# FA 28:5

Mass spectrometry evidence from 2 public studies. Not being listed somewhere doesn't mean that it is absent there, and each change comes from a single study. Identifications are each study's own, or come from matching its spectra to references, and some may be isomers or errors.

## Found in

* testis (Mus musculus)  1 study
* epididymal adipose tissue (Mus musculus)  1 study

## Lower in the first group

* Fads2 knockout vs wild type — testis of 8-10 week old male C57BL/6J mice — 5.9-fold (n=3)